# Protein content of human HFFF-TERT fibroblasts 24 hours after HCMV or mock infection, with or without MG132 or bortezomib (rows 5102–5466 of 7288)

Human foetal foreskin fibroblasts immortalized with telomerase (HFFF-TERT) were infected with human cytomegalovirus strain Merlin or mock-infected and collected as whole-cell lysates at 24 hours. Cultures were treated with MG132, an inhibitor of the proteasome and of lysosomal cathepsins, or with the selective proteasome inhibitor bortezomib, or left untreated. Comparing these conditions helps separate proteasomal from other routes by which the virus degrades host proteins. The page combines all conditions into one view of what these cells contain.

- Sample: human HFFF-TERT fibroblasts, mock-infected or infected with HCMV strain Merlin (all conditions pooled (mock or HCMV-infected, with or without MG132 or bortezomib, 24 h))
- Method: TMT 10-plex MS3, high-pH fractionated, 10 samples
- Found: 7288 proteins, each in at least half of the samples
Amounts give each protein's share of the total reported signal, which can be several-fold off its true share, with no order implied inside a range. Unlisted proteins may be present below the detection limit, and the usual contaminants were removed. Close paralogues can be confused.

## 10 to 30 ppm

| gene | name | organism |
| --- | --- | --- |
| ABHD11 | sn-1-specific diacylglycerol lipase ABHD11 | Homo sapiens |
| ABHD14B | Putative protein-lysine deacylase ABHD14B | Homo sapiens |
| ACSF3 | Malonate--CoA ligase ACSF3, mitochondrial | Homo sapiens |
| ACTR6 | Actin-related protein 6 | Homo sapiens |
| ACVR1 | Activin receptor type-1 | Homo sapiens |
| ADAT3 | Probable inactive tRNA-specific adenosine deaminase-like protein 3 | Homo sapiens |
| AFAP1L1 | Actin filament-associated protein 1-like 1 | Homo sapiens |
| AGRN | Agrin | Homo sapiens |
| AGTPBP1 | Cytosolic carboxypeptidase 1 | Homo sapiens |
| AHRR | Aryl hydrocarbon receptor repressor | Homo sapiens |
| AKAP1 | A-kinase anchor protein 1, mitochondrial | Homo sapiens |
| ALG11 | GDP-Man:Man(3)GlcNAc(2)-PP-Dol alpha-1,2-mannosyltransferase | Homo sapiens |
| ALKBH5 | RNA demethylase ALKBH5 | Homo sapiens |
| ALPK2 | Alpha-protein kinase 2 | Homo sapiens |
| AP3M2 | AP-3 complex subunit mu-2 | Homo sapiens |
| APOO | MICOS complex subunit MIC26 | Homo sapiens |
| ARHGEF10L | Rho guanine nucleotide exchange factor 10-like protein | Homo sapiens |
| ARID4A | AT-rich interactive domain-containing protein 4A | Homo sapiens |
| ARL6IP4 | ADP-ribosylation factor-like protein 6-interacting protein 4 | Homo sapiens |
| ASH1L | Histone-lysine N-methyltransferase ASH1L | Homo sapiens |
| ATF7 | Cyclic AMP-dependent transcription factor ATF-7 | Homo sapiens |
| ATP11B | Phospholipid-transporting ATPase IF | Homo sapiens |
| ATP5F1EP2 | ATP synthase subunit epsilon-like protein, mitochondrial | Homo sapiens |
| ATXN7L3 | Ataxin-7-like protein 3 | Homo sapiens |
| AUH | Methylglutaconyl-CoA hydratase, mitochondrial | Homo sapiens |
| AURKA | Aurora kinase A | Homo sapiens |
| AVEN | Cell death regulator Aven | Homo sapiens |
| AVL9 | Late secretory pathway protein AVL9 homolog | Homo sapiens |
| AZIN1 | Antizyme inhibitor 1 | Homo sapiens |
| BACE1 | Beta-secretase 1 | Homo sapiens |
| BAZ2A | Bromodomain adjacent to zinc finger domain protein 2A | Homo sapiens |
| BCAS3 | BCAS3 microtubule associated cell migration factor | Homo sapiens |
| BCKDHB | 2-oxoisovalerate dehydrogenase subunit beta, mitochondrial | Homo sapiens |
| BCL2L12 | Bcl-2-like protein 12 | Homo sapiens |
| BDH1 | D-beta-hydroxybutyrate dehydrogenase, mitochondrial | Homo sapiens |
| BMP1 | Bone morphogenetic protein 1 | Homo sapiens |
| BRD2 | Bromodomain-containing protein 2 | Homo sapiens |
| BUD23 | 18S rRNA (guanine-N(7))-methyltransferase | Homo sapiens |
| C1S | Complement C1s subcomponent | Homo sapiens |
| CAAP1 | Caspase activity and apoptosis inhibitor 1 | Homo sapiens |
| CAMLG | Guided entry of tail-anchored proteins factor CAMLG | Homo sapiens |
| CBX6 | Chromobox protein homolog 6 | Homo sapiens |
| CCDC127 | Coiled-coil domain-containing protein 127 | Homo sapiens |
| CCDC137 | Coiled-coil domain-containing protein 137 | Homo sapiens |
| CCDC149 | Coiled-coil domain-containing protein 149 | Homo sapiens |
| CCDC9 | Coiled-coil domain-containing protein 9 | Homo sapiens |
| CDC25B | M-phase inducer phosphatase 2 | Homo sapiens |
| CDC42EP2 | Cdc42 effector protein 2 | Homo sapiens |
| CDK9 | Cyclin-dependent kinase 9 | Homo sapiens |
| CDS2 | Phosphatidate cytidylyltransferase 2 | Homo sapiens |
| CEBPD | CCAAT/enhancer-binding protein delta | Homo sapiens |
| CEND1 | Cell cycle exit and neuronal differentiation protein 1 | Homo sapiens |
| CEP164 | Centrosomal protein of 164 kDa | Homo sapiens |
| CEP89 | Centrosomal protein of 89 kDa | Homo sapiens |
| CHD5 | Chromodomain-helicase-DNA-binding protein 5 | Homo sapiens |
| CHD6 | Chromodomain-helicase-DNA-binding protein 6 | Homo sapiens |
| CHEK2 | Serine/threonine-protein kinase Chk2 | Homo sapiens |
| CHML | Rab proteins geranylgeranyltransferase component A 2 | Homo sapiens |
| CHPF2 | Chondroitin sulfate glucuronyltransferase | Homo sapiens |
| CHURC1 | Protein Churchill | Homo sapiens |
| CLEC3B | Tetranectin | Homo sapiens |
| CLK1 | Dual specificity protein kinase CLK1 | Homo sapiens |
| CNOT2 | CCR4-NOT transcription complex subunit 2 | Homo sapiens |
| CNOT4 | CCR4-NOT transcription complex subunit 4 | Homo sapiens |
| CNOT8 | CCR4-NOT transcription complex subunit 8 | Homo sapiens |
| CNOT9 | CCR4-NOT transcription complex subunit 9 | Homo sapiens |
| CORO1A | Coronin-1A | Homo sapiens |
| COX17 | Cytochrome c oxidase copper chaperone | Homo sapiens |
| CPNE7 | Copine-7 | Homo sapiens |
| CPSF4 | Cleavage and polyadenylation specificity factor subunit 4 | Homo sapiens |
| CPXM2 | Inactive carboxypeptidase-like protein X2 | Homo sapiens |
| CRIP2 | Cysteine-rich protein 2 | Homo sapiens |
| CRTC1 | CREB-regulated transcription coactivator 1 | Homo sapiens |
| CRTC3 | CREB-regulated transcription coactivator 3 | Homo sapiens |
| CTBS | Di-N-acetylchitobiase | Homo sapiens |
| CUEDC2 | CUE domain-containing protein 2 | Homo sapiens |
| CWC25 | Pre-mRNA-splicing factor CWC25 homolog | Homo sapiens |
| CXXC5 | CXXC-type zinc finger protein 5 | Homo sapiens |
| CYBRD1 | Plasma membrane ascorbate-dependent reductase CYBRD1 | Homo sapiens |
| DCP1B | mRNA-decapping enzyme 1B | Homo sapiens |
| DDHD1 | Phospholipase DDHD1 | Homo sapiens |
| DDI2 | Protein DDI1 homolog 2 | Homo sapiens |
| DESI2 | Deubiquitinase DESI2 | Homo sapiens |
| DHPS | Deoxyhypusine synthase | Homo sapiens |
| DHRS7B | Dehydrogenase/reductase SDR family member 7B | Homo sapiens |
| DIMT1 | Dimethyladenosine transferase | Homo sapiens |
| DLG2 | Disks large homolog 2 | Homo sapiens |
| DMXL1 | DmX-like protein 1 | Homo sapiens |
| DNPH1 | 5-hydroxymethyl-dUMP N-hydrolase | Homo sapiens |
| DOHH | Deoxyhypusine hydroxylase | Homo sapiens |
| DPY19L1 | Protein C-mannosyl-transferase DPY19L1 | Homo sapiens |
| DPY30 | Protein dpy-30 homolog | Homo sapiens |
| DSCC1 | Sister chromatid cohesion protein DCC1 | Homo sapiens |
| DUSP1 | Dual specificity protein phosphatase 1 | Homo sapiens |
| DUSP22 | Dual specificity protein phosphatase 22 | Homo sapiens |
| DUT | Deoxyuridine 5'-triphosphate nucleotidohydrolase | Human cytomegalovirus |
| EFNB2 | Ephrin-B2 | Homo sapiens |
| EIF1AD | Probable RNA-binding protein EIF1AD | Homo sapiens |
| ELOVL1 | Very long chain fatty acid elongase 1 | Homo sapiens |
| EMG1 | Ribosomal RNA small subunit methyltransferase NEP1 | Homo sapiens |
| ENOSF1 | Mitochondrial enolase superfamily member 1 | Homo sapiens |
| EVI5 | Ecotropic viral integration site 5 protein homolog | Homo sapiens |
| EXOSC5 | Exosome complex component RRP46 | Homo sapiens |
| EXOSC7 | Exosome complex component RRP42 | Homo sapiens |
| EYA3 | Protein phosphatase EYA3 | Homo sapiens |
| FABP4 | Fatty acid-binding protein, adipocyte | Homo sapiens |
| FAHD2B | Oxaloacetate tautomerase FAHD2B, mitochondrial | Homo sapiens |
| FAM107B | Protein FAM107B | Homo sapiens |
| FAM162A | Protein FAM162A | Homo sapiens |
| FAM193A | Protein FAM193A | Homo sapiens |
| FARP2 | FERM, ARHGEF and pleckstrin domain-containing protein 2 | Homo sapiens |
| FASTKD5 | FAST kinase domain-containing protein 5, mitochondrial | Homo sapiens |
| FBLL1 | RNA 2'-O-methyltransferase FBLL1 | Homo sapiens |
| FBXO4 | F-box only protein 4 | Homo sapiens |
| FIGNL1 | Fidgetin-like protein 1 | Homo sapiens |
| FLAD1 | FAD synthase | Homo sapiens |
| FOXC2 | Forkhead box protein C2 | Homo sapiens |
| FOXO3 | Forkhead box protein O3 | Homo sapiens |
| FRA10AC1 | Protein FRA10AC1 | Homo sapiens |
| FRY | Protein furry homolog | Homo sapiens |
| GALE | UDP-glucose 4-epimerase | Homo sapiens |
| GALNT1 | Polypeptide N-acetylgalactosaminyltransferase 1 | Homo sapiens |
| GAMT | Guanidinoacetate N-methyltransferase | Homo sapiens |
| GATD1 | Glutamine amidotransferase-like class 1 domain-containing protein 1 | Homo sapiens |
| GFPT2 | Glutamine--fructose-6-phosphate aminotransferase [isomerizing] 2 | Homo sapiens |
| GLIPR1 | Glioma pathogenesis-related protein 1 | Homo sapiens |
| GMEB2 | Glucocorticoid modulatory element-binding protein 2 | Homo sapiens |
| GNAI3 | Guanine nucleotide-binding protein G(i) subunit alpha-3 | Homo sapiens |
| GPN1 | GPN-loop GTPase 1 | Homo sapiens |
| GPS2 | G protein pathway suppressor 2 | Homo sapiens |
| GRK5 | G protein-coupled receptor kinase 5 | Homo sapiens |
| GTF3C6 | General transcription factor 3C polypeptide 6 | Homo sapiens |
| GUK1 | Guanylate kinase | Homo sapiens |
| GXYLT1 | Glucoside xylosyltransferase 1 | Homo sapiens |
| HACD1 | Very-long-chain (3R)-3-hydroxyacyl-CoA dehydratase 1 | Homo sapiens |
| HDDC2 | 5'-deoxynucleotidase HDDC2 | Homo sapiens |
| HECA | Headcase protein homolog | Homo sapiens |
| HEMK2 | Methyltransferase HEMK2 | Homo sapiens |
| HIF1A | Hypoxia-inducible factor 1-alpha | Homo sapiens |
| HIRIP3 | HIRA-interacting protein 3 | Homo sapiens |
| HIVEP2 | Transcription factor HIVEP2 | Homo sapiens |
| HLA-F | HLA class I histocompatibility antigen, alpha chain F | Homo sapiens |
| HMGN4 | High mobility group nucleosome-binding domain-containing protein 4 | Homo sapiens |
| HMMR | Hyaluronan mediated motility receptor | Homo sapiens |
| HS2ST1 | Heparan sulfate 2-O-sulfotransferase 1 | Homo sapiens |
| HYPK | Huntingtin-interacting protein K | Homo sapiens |
| ICE1 | Little elongation complex subunit 1 | Homo sapiens |
| ICMT | Protein-S-isoprenylcysteine O-methyltransferase | Homo sapiens |
| IFFO1 | Non-homologous end joining factor IFFO1 | Homo sapiens |
| IFT20 | Intraflagellar transport protein 20 homolog | Homo sapiens |
| IMP3 | U3 small nucleolar ribonucleoprotein protein IMP3 | Homo sapiens |
| ING1 | Inhibitor of growth protein 1 | Homo sapiens |
| ING2 | Inhibitor of growth protein 2 | Homo sapiens |
| INHBA | Inhibin beta A chain | Homo sapiens |
| INPP5K | Inositol polyphosphate 5-phosphatase K | Homo sapiens |
| INTS10 | Integrator complex subunit 10 | Homo sapiens |
| ISCA2 | Iron-sulfur cluster assembly 2 homolog, mitochondrial | Homo sapiens |
| JUND | Transcription factor JunD | Homo sapiens |
| KAT5 | Histone acetyltransferase KAT5 | Homo sapiens |
| KBTBD2 | Kelch repeat and BTB domain-containing protein 2 | Homo sapiens |
| KCTD13 | BTB/POZ domain-containing adapter for CUL3-mediated RhoA degradation protein 1 | Homo sapiens |
| KDM5B | Lysine-specific demethylase 5B | Homo sapiens |
| KIF22 | Kinesin-like protein KIF22 | Homo sapiens |
| KIF26B | Kinesin-like protein KIF26B | Homo sapiens |
| KLHL11 | Kelch-like protein 11 | Homo sapiens |
| KTI12 | Protein KTI12 homolog | Homo sapiens |
| LCMT1 | Leucine carboxyl methyltransferase 1 | Homo sapiens |
| LENG1 | Leukocyte receptor cluster member 1 | Homo sapiens |
| LPIN1 | Phosphatidate phosphatase LPIN1 | Homo sapiens |
| LSM3 | U6 snRNA-associated Sm-like protein LSm3 | Homo sapiens |
| LSM4 | U6 snRNA-associated Sm-like protein LSm4 | Homo sapiens |
| LSM8 | U6 snRNA-associated Sm-like protein LSm8 | Homo sapiens |
| LZTS2 | Leucine zipper putative tumor suppressor 2 | Homo sapiens |
| MACROH2A2 | Core histone macro-H2A.2 | Homo sapiens |
| MANBA | Beta-mannosidase | Homo sapiens |
| MAP2 | Microtubule-associated protein 2 | Homo sapiens |
| MAP2K6 | Dual specificity mitogen-activated protein kinase kinase 6 | Homo sapiens |
| MAP2K7 | Dual specificity mitogen-activated protein kinase kinase 7 | Homo sapiens |
| MAP3K2 | Mitogen-activated protein kinase kinase kinase 2 | Homo sapiens |
| MAP9 | Microtubule-associated protein 9 | Homo sapiens |
| MAPK8IP3 | C-Jun-amino-terminal kinase-interacting protein 3 | Homo sapiens |
| MAPKBP1 | Mitogen-activated protein kinase-binding protein 1 | Homo sapiens |
| MAPT | Microtubule-associated protein tau | Homo sapiens |
| MARCKSL1 | MARCKS-related protein | Homo sapiens |
| ME3 | NADP-dependent malic enzyme, mitochondrial | Homo sapiens |
| MED10 | Mediator of RNA polymerase II transcription subunit 10 | Homo sapiens |
| MED23 | Mediator of RNA polymerase II transcription subunit 23 | Homo sapiens |
| MED31 | Mediator of RNA polymerase II transcription subunit 31 | Homo sapiens |
| MED8 | Mediator of RNA polymerase II transcription subunit 8 | Homo sapiens |
| MGME1 | Mitochondrial genome maintenance exonuclease 1 | Homo sapiens |
| MINDY3 | Ubiquitin carboxyl-terminal hydrolase MINDY-3 | Homo sapiens |
| MKRN1 | E3 ubiquitin-protein ligase makorin-1 | Homo sapiens |
| MMGT1 | ER membrane protein complex subunit 5 | Homo sapiens |
| MOB2 | MOB kinase activator 2 | Homo sapiens |
| MOCS3 | Adenylyltransferase and sulfurtransferase MOCS3 | Homo sapiens |
| MROH1 | Maestro heat-like repeat-containing protein family member 1 | Homo sapiens |
| MRPL21 | Large ribosomal subunit protein bL21m | Homo sapiens |
| MRPL32 | Large ribosomal subunit protein bL32m | Homo sapiens |
| MRPL33 | Large ribosomal subunit protein bL33m | Homo sapiens |
| MRPL55 | Large ribosomal subunit protein mL55 | Homo sapiens |
| MRPS28 | Small ribosomal subunit protein bS1m | Homo sapiens |
| MT-ND1 | NADH-ubiquinone oxidoreductase chain 1 | Homo sapiens |
| MTFR1L | Mitochondrial fission regulator 1-like | Homo sapiens |
| MTHFSD | Methenyltetrahydrofolate synthase domain-containing protein | Homo sapiens |
| NDC1 | Nucleoporin NDC1 | Homo sapiens |
| NDRG3 | Protein NDRG3 | Homo sapiens |
| NDUFB5 | NADH dehydrogenase [ubiquinone] 1 beta subcomplex subunit 5, mitochondrial | Homo sapiens |
| NDUFB8 | NADH dehydrogenase [ubiquinone] 1 beta subcomplex subunit 8, mitochondrial | Homo sapiens |
| NEU1 | Sialidase-1 | Homo sapiens |
| NFATC1 | Nuclear factor of activated T-cells, cytoplasmic 1 | Homo sapiens |
| NFATC2IP | NFATC2-interacting protein | Homo sapiens |
| NFATC3 | Nuclear factor of activated T-cells, cytoplasmic 3 | Homo sapiens |
| NLRP1 | NACHT, LRR and PYD domains-containing protein 1 | Homo sapiens |
| NOL12 | Nucleolar protein 12 | Homo sapiens |
| NSD1 | Histone-lysine N-methyltransferase, H3 lysine-36 specific | Homo sapiens |
| OCIAD2 | OCIA domain-containing protein 2 | Homo sapiens |
| OSGEP | tRNA N6-adenosine threonylcarbamoyltransferase | Homo sapiens |
| OSTM1 | Osteopetrosis-associated transmembrane protein 1 | Homo sapiens |
| OVCA2 | Esterase OVCA2 | Homo sapiens |
| PANX1 | Pannexin-1 | Homo sapiens |
| PARP12 | Protein mono-ADP-ribosyltransferase PARP12 | Homo sapiens |
| PBLD | Phenazine biosynthesis-like domain-containing protein | Homo sapiens |
| PHF11 | PHD finger protein 11 | Homo sapiens |
| PHF23 | PHD finger protein 23 | Homo sapiens |
| PHLDA1 | Pleckstrin homology-like domain family A member 1 | Homo sapiens |
| PIAS3 | E3 SUMO-protein ligase PIAS3 | Homo sapiens |
| PIEZO1 | Piezo-type mechanosensitive ion channel component 1 | Homo sapiens |
| PIK3R3 | Phosphatidylinositol 3-kinase regulatory subunit gamma | Homo sapiens |
| PLAU | Urokinase-type plasminogen activator | Homo sapiens |
| PLAUR | Urokinase plasminogen activator surface receptor | Homo sapiens |
| PLEKHA3 | Pleckstrin homology domain-containing family A member 3 | Homo sapiens |
| PLEKHM2 | Pleckstrin homology domain-containing family M member 2 | Homo sapiens |
| PM20D2 | Xaa-Arg dipeptidase | Homo sapiens |
| POLA2 | DNA polymerase alpha subunit B | Homo sapiens |
| POLR1B | DNA-directed RNA polymerase I subunit RPA2 | Homo sapiens |
| POLR2F | DNA-directed RNA polymerases I, II, and III subunit RPABC2 | Homo sapiens |
| POLR2H | DNA-directed RNA polymerases I, II, and III subunit RPABC3 | Homo sapiens |
| POLR3F | DNA-directed RNA polymerase III subunit RPC6 | Homo sapiens |
| POMK | Protein O-mannose kinase | Homo sapiens |
| POMP | Proteasome maturation protein | Homo sapiens |
| POP4 | Ribonuclease P protein subunit p29 | Homo sapiens |
| PPP1R2B | Protein phosphatase inhibitor 2 family member B | Homo sapiens |
| PPP1R8 | Nuclear inhibitor of protein phosphatase 1 | Homo sapiens |
| PPP4C | Serine/threonine-protein phosphatase 4 catalytic subunit | Homo sapiens |
| PREB | Guanine nucleotide-exchange factor SEC12 | Homo sapiens |
| PRKAA2 | 5'-AMP-activated protein kinase catalytic subunit alpha-2 | Homo sapiens |
| PRKACA | cAMP-dependent protein kinase catalytic subunit alpha | Homo sapiens |
| PRR5L | Proline-rich protein 5-like | Homo sapiens |
| PTPRA | Receptor-type tyrosine-protein phosphatase alpha | Homo sapiens |
| PWP2 | Periodic tryptophan protein 2 homolog | Homo sapiens |
| QSER1 | Glutamine and serine-rich protein 1 | Homo sapiens |
| QSOX1 | Sulfhydryl oxidase 1 | Homo sapiens |
| R3HDM4 | R3H domain-containing protein 4 | Homo sapiens |
| RAB11FIP2 | Rab11 family-interacting protein 2 | Homo sapiens |
| RAB24 | Ras-related protein Rab-24 | Homo sapiens |
| RAB27A | Ras-related protein Rab-27A | Homo sapiens |
| RAB29 | Ras-related protein Rab-7L1 | Homo sapiens |
| RABL6 | Rab-like protein 6 | Homo sapiens |
| RAD9A | Cell cycle checkpoint control protein RAD9A | Homo sapiens |
| RALGAPA2 | Ral GTPase-activating protein subunit alpha-2 | Homo sapiens |
| RALGAPB | Ral GTPase-activating protein subunit beta | Homo sapiens |
| RAP1A | Ras-related protein Rap-1A | Homo sapiens |
| RAP2C | Ras-related protein Rap-2c | Homo sapiens |
| RBM45 | RNA-binding protein 45 | Homo sapiens |
| RBMXL1 | RNA binding motif protein, X-linked-like-1 | Homo sapiens |
| RBX1 | E3 ubiquitin-protein ligase RBX1 | Homo sapiens |
| RFLNB | Refilin-B | Homo sapiens |
| RFX5 | DNA-binding protein RFX5 | Homo sapiens |
| RIDA | 2-iminobutanoate/2-iminopropanoate deaminase | Homo sapiens |
| RIR1 | Ribonucleoside-diphosphate reductase large subunit-like protein | Human cytomegalovirus |
| RLF | Zinc finger protein Rlf | Homo sapiens |
| RMDN2 | Regulator of microtubule dynamics protein 2 | Homo sapiens |
| RNF10 | E3 ubiquitin-protein ligase RNF10 | Homo sapiens |
| RNF167 | E3 ubiquitin-protein ligase RNF167 | Homo sapiens |
| RNF2 | E3 ubiquitin-protein ligase RING2 | Homo sapiens |
| RPS6KA1 | Ribosomal protein S6 kinase alpha-1 | Homo sapiens |
| RSRC1 | Serine/Arginine-related protein 53 | Homo sapiens |
| RTN4IP1 | NAD(P)H oxidoreductase RTN4IP1, mitochondrial | Homo sapiens |
| RYBP | RING1 and YY1-binding protein | Homo sapiens |
| SAP130 | Histone deacetylase complex subunit SAP130 | Homo sapiens |
| SAYSD1 | SAYSvFN domain-containing protein 1 | Homo sapiens |
| SBF2 | Myotubularin-related protein 13 | Homo sapiens |
| SCAMP2 | Secretory carrier-associated membrane protein 2 | Homo sapiens |
| SCYL3 | Protein-associating with the carboxyl-terminal domain of ezrin | Homo sapiens |
| SDCCAG8 | Serologically defined colon cancer antigen 8 | Homo sapiens |
| SENP8 | Sentrin-specific protease 8 | Homo sapiens |
| SETD1B | Histone-lysine N-methyltransferase SETD1B | Homo sapiens |
| SETMAR | Histone-lysine N-methyltransferase SETMAR | Homo sapiens |
| SHMT1 | Serine hydroxymethyltransferase, cytosolic | Homo sapiens |
| SHQ1 | Protein SHQ1 homolog | Homo sapiens |
| SIAE | Sialate O-acetylesterase | Homo sapiens |
| SIRT5 | NAD-dependent protein deacylase sirtuin-5, mitochondrial | Homo sapiens |
| SLC12A5 | Solute carrier family 12 member 5 | Homo sapiens |
| SLC12A9 | Solute carrier family 12 member 9 | Homo sapiens |
| SLC35B2 | Adenosine 3'-phospho 5'-phosphosulfate transporter 1 | Homo sapiens |
| SMG9 | Nonsense-mediated mRNA decay factor SMG9 | Homo sapiens |
| SMIM12 | Small integral membrane protein 12 | Homo sapiens |
| SNAPIN | SNARE-associated protein Snapin | Homo sapiens |
| SNX33 | Sorting nexin-33 | Homo sapiens |
| SP110 | Sp110 nuclear body protein | Homo sapiens |
| SPAG1 | Sperm-associated antigen 1 | Homo sapiens |
| SPEG | Striated muscle preferentially expressed protein kinase | Homo sapiens |
| SPPL2B | Signal peptide peptidase-like 2B | Homo sapiens |
| SPR | Sepiapterin reductase | Homo sapiens |
| SRC | Proto-oncogene tyrosine-protein kinase Src | Homo sapiens |
| SRPK1 | SRSF protein kinase 1 | Homo sapiens |
| STX16 | Syntaxin-16 | Homo sapiens |
| STX2 | Syntaxin-2 | Homo sapiens |
| SULT1A3 | Sulfotransferase 1A3 | Homo sapiens |
| SUOX | Sulfite oxidase, mitochondrial | Homo sapiens |
| TANGO6 | Transport and Golgi organization protein 6 homolog | Homo sapiens |
| TDRD3 | Tudor domain-containing protein 3 | Homo sapiens |
| TEAD3 | Transcriptional enhancer factor TEF-5 | Homo sapiens |
| TEPSIN | AP-4 complex accessory subunit Tepsin | Homo sapiens |
| TERT | Telomerase reverse transcriptase | Homo sapiens |
| TFCP2 | Alpha-globin transcription factor CP2 | Homo sapiens |
| TIMM10 | Mitochondrial import inner membrane translocase subunit Tim10 | Homo sapiens |
| TLE4 | Transducin-like enhancer protein 4 | Homo sapiens |
| TLK1 | Serine/threonine-protein kinase tousled-like 1 | Homo sapiens |
| TLR9 | Toll-like receptor 9 | Homo sapiens |
| TMA7 | Translation machinery-associated protein 7 | Homo sapiens |
| TMED8 | Protein TMED8 | Homo sapiens |
| TMEM120A | Transmembrane protein 120A | Homo sapiens |
| TNFAIP8 | Tumor necrosis factor alpha-induced protein 8 | Homo sapiens |
| TNIP1 | TNFAIP3-interacting protein 1 | Homo sapiens |
| TNKS2 | Poly [ADP-ribose] polymerase tankyrase-2 | Homo sapiens |
| TOMM20 | Mitochondrial import receptor subunit TOM20 homolog | Homo sapiens |
| TOR1A | Torsin-1A | Homo sapiens |
| TP53RK | EKC/KEOPS complex subunit TP53RK | Homo sapiens |
| TPRG1L | Tumor protein p63-regulated gene 1-like protein | Homo sapiens |
| TRADD | Tumor necrosis factor receptor type 1-associated DEATH domain protein | Homo sapiens |
| TRDMT1 | tRNA (cytosine(38)-C(5))-methyltransferase | Homo sapiens |
| TRMT112 | Multifunctional methyltransferase subunit TRM112-like protein | Homo sapiens |
| TRNAU1AP | tRNA selenocysteine 1-associated protein 1 | Homo sapiens |
| TRPM4 | Transient receptor potential cation channel subfamily M member 4 | Homo sapiens |
| TRPM7 | Transient receptor potential cation channel subfamily M member 7 | Homo sapiens |
| TSEN2 | tRNA-splicing endonuclease subunit Sen2 | Homo sapiens |
| TSSC4 | U5 small nuclear ribonucleoprotein TSSC4 | Homo sapiens |
| UBE2D3 | Ubiquitin-conjugating enzyme E2 D3 | Homo sapiens |
| UBE3C | Ubiquitin-protein ligase E3C | Homo sapiens |
| UBP1 | Upstream-binding protein 1 | Homo sapiens |
| UCK2 | Uridine-cytidine kinase 2 | Homo sapiens |
| UL78 | Protein UL78 | Human cytomegalovirus |
| UL94 | Cytoplasmic envelopment protein 2 | Human cytomegalovirus |
| UPRT | Uracil phosphoribosyltransferase homolog | Homo sapiens |
| USF2 | Upstream stimulatory factor 2 | Homo sapiens |
| USP25 | Ubiquitin carboxyl-terminal hydrolase 25 | Homo sapiens |
| USP40 | Ubiquitin carboxyl-terminal hydrolase 40 | Homo sapiens |
| VAMP5 | Vesicle-associated membrane protein 5 | Homo sapiens |
| VEZT | Vezatin | Homo sapiens |
| VPS54 | Vacuolar protein sorting-associated protein 54 | Homo sapiens |
| VPS72 | Vacuolar protein sorting-associated protein 72 homolog | Homo sapiens |
| WDR74 | WD repeat-containing protein 74 | Homo sapiens |
| WIPF2 | WAS/WASL-interacting protein family member 2 | Homo sapiens |
| WIPI1 | WD repeat domain phosphoinositide-interacting protein 1 | Homo sapiens |
| WLS | Protein wntless homolog | Homo sapiens |
| XXYLT1 | Xyloside xylosyltransferase 1 | Homo sapiens |
| YRDC | Threonylcarbamoyl-AMP synthase | Homo sapiens |
| ZBTB1 | Zinc finger and BTB domain-containing protein 1 | Homo sapiens |
| ZBTB7A | Zinc finger and BTB domain-containing protein 7A | Homo sapiens |
| ZCCHC24 | Zinc finger CCHC domain-containing protein 24 | Homo sapiens |
| ZMIZ1 | Zinc finger MIZ domain-containing protein 1 | Homo sapiens |
| ZNF143 | Zinc finger protein 143 | Homo sapiens |
| ZNF224 | Zinc finger protein 224 | Homo sapiens |
| ZNG1A | Zinc-regulated GTPase metalloprotein activator 1A | Homo sapiens |